**Host cell factor 2 (Hcfc2), Mus musculus**

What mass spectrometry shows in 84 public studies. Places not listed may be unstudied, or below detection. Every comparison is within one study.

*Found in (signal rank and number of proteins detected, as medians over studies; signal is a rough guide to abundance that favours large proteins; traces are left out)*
- glomeruli; #1600 of 9700 (1 study)
- thymus; #2200 of 8000 (1 study)
- spermatocytes; #2100 of 7000 (1 study)
- NSC-34 cells; #2100 of 6300 (1 study)
- Th2 cells; #2400 of 7200 (2 studies, 2200 to 2500)
- kidney glomerulus; #2900 of 8800 (1 study)
- B cells; #2700 of 6800 (2 studies, 2500 to 2900)
- T cells; #2800 of 6800 (2 studies, 2100 to 3500)
- thoracic aorta; #3200 of 7900 (1 study)
- cardiomyocytes; #2800 of 5500 (1 study)
- skeletal muscle; #2900 of 6100 (2 studies, 340 to 5500)
- bone marrow; #3000 of 6200 (1 study)
- round spermatids; #2900 of 6100 (2 studies, 2600 to 3300)
- testis; #3400 of 7800 (4 studies, 3000 to 4400)
- N9 microglia; #3100 of 6300 (1 study)
- MutuDC cells; #3200 of 6400 (1 study)
- C2C12 cells; #3100 of 6100 (2 studies, 3100 to 3200)
- hepatoma cells; #3700 of 8600 (1 study)
- cortical astrocytes; #3300 of 6500 (1 study)
- B16-F10 cells; #3600 of 7400 (1 study)
- bone marrow-derived macrophages; #3400 of 6500 (3 studies, 3200 to 4700)
- Th17 cells; #3300 of 6000 (1 study)
- bone marrow inflammatory monocytes; #3500 of 6700 (1 study)
- lung adenocarcinoma cells; #3200 of 5500 (1 study)
- lung; #4200 of 9100 (3 studies, 3800 to 5600)
- spinal cord neural stem cells; #3300 of 5400 (1 study)
- Neuro-2a cells; #3900 of 7200 (2 studies)
- activated B cells; #4000 of 7800 (2 studies, 3700 to 4400)
- stomach; #4000 of 7100 (1 study)
- kidney tubules; #3800 of 6600 (1 study)
- ML-1 cells; #4000 of 7000 (1 study)
- γδT17 cells; #3800 of 6100 (1 study)
- colon; #4700 of 9400 (2 studies, 3300 to 6100)
- primary myoblasts; #3700 of 6000 (1 study)
- microglia; #4200 of 7400 (3 studies, 2800 to 4700)
- CD8+ T cells; #4300 of 7700 (5 studies, 4100 to 4700)
- embryonic fibroblasts; #4100 of 6900 (7 studies, 290 to 6100)
- ileum; #3900 of 6100 (1 study)
- spermatogonia; #4300 of 7300 (1 study)
- mIMCD3 cells; #3700 of 5400 (1 study)
- E0771 cells; #3900 of 6000 (1 study)
- large intestine; #4300 of 7300 (1 study)
- distal colon; #3900 of 6000 (1 study)
- proximal colon; #4000 of 5900 (1 study)
- cytotoxic T cells; #4100 of 6000 (3 studies, 3400 to 4300)
- blood progenitor cells; #4900 of 8300 (1 study)
- hippocampus; #5100 of 8400 (1 study)
- CD4+ T cells; #4900 of 7500 (2 studies, 4600 to 5200)
- lymph node T cells; #4900 of 7000 (1 study)
- IMG microglial cells; #5200 of 7700 (2 studies, 4800 to 5600)
- MIN6 cells; #5500 of 8300 (1 study)
- spinal cord macrophages; #5600 of 8400 (1 study)
- liver; #5700 of 8600 (3 studies, 4000 to 5800)
- kidney; #6400 of 11000 (1 study)
- brain; #6200 of 9400 (3 studies, 2600 to 6900)

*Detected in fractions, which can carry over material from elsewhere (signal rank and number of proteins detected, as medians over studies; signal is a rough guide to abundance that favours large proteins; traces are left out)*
- C2C12 cells, nucleus; #1100 of 5800 (1 study)

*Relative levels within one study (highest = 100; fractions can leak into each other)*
- skeletal muscle 100, heart 38, brain 8, bone marrow 5, down to spleen 3
- fractions of neural stem cells: nucleus 100, whole 22, cytosol 17

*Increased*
- TLR9 ligand added vs none, in wild-type B cells stimulated with anti-IgM and anti-CD40 [splenic CD23+ B cells from mice, purified and stimulated in vitro]: 1.3× (n=4)
- 2i + LIF medium vs serum + LIF medium [46C mouse embryonic stem cells]: 1.9× (n=2)
- Pkp2 conditional knockout vs control [right ventricle of mice]: 1.8× (n=5)

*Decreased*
- LPS and IL-4 (24 h) vs naive [CD19+ B cells sorted from lymph nodes of adult C57BL/6 mice]: 1.8× (n=3)
- anti-CD40 (40 h) vs naive [B cells purified from lymph nodes of adult C57BL/6 mice]: 1.5× (n=3)
- anti-CD40 + IL-4 (40 h) vs naive [B cells purified from lymph nodes of adult C57BL/6 mice]: 1.6× (n=3)
- anti-IgM (40 h) vs naive [B cells purified from lymph nodes of adult C57BL/6 mice]: 2.5× (n=3)
- anti-IgM + anti-CD40 (40 h) vs naive [B cells purified from lymph nodes of adult C57BL/6 mice]: 2.4× (n=3); this study has 2 more such comparisons
- quizartinib (24 h) vs untreated [mouse Ba/F3 cells expressing FLT3-ITD with the insertion in the juxtamembrane domain]: 1.6× (n=4)
- 6-AN/Cys@ZIF-8 (24 h) vs untreated [mouse Hepa1-6 hepatoma cells]: 2.2× (n=4)
- IgE and IL-4 vs untreated [cultured primary mouse mast cells]: 1.7× (n=4)
- LPS vs untreated, in ROSA control knockout cells [RAW264.7-Dox-Cas9 mouse macrophage cells with Cas9 induced by doxycycline]: 1.5× (n=3)
- 14-week-old vs 4-week-old females [sciatic nerve of C57BL/6J mice]: quantified only in female 4 wk (n=3)

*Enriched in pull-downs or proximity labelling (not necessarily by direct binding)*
- anti-Menin pull-down vs control IgG pull-down [cerebral cortex of E18.5 mouse embryos]: 33× (n=2)
- PSD-targeted TurboID vs cytoplasmic TurboID [streptavidin pull-downs from somatosensory cortex of Tlx3-Cre mice (layer 5 IT neurons)]: 2.7× (n=3)

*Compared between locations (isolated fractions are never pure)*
- nucleus vs whole cell input [mouse neural stem cells]: 4.5× higher (n=4)
- nucleus vs cytosol [mouse neural stem cells]: 5.7× higher (n=4)